Mvb12b (Multivesicular body subunit 12B) in Rattus norvegicus

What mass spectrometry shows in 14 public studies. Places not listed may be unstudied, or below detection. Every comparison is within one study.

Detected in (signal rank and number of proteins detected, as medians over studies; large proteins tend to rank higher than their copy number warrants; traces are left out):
- trigeminal ganglion — rank 2000 of 4800 (1 study)
- cerebellum molecular layer — rank 2300 of 5100 (1 study)
- cerebellar white matter — rank 2400 of 4900 (1 study)
- oligodendrocyte precursor cells — rank 2400 of 3400 (1 study)
- hippocampus — rank 3400 of 6800 (4 studies, 2200 to 3900)
- frontal cortex — rank 2900 of 4800 (1 study)
- left ventricle — rank 3200 of 5400 (1 study)
- right ventricle — rank 3200 of 5300 (1 study)
- cortical neurons — rank 3100 of 4700 (1 study)
- heart — rank 3900 of 6700 (1 study)
- spinal cord — rank 4000 of 6700 (2 studies, 3900 to 4000)
- left atrium — rank 3800 of 5600 (1 study)

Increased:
- 7-day myotubes vs undifferentiated myoblasts [membrane-enriched fraction of rat L6 myoblast cell line differentiated into myotubes]: 1.4x (n=3)

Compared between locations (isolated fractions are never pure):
- right atrium vs right ventricle [heart tissue of rats]: 2.2x lower (n=3)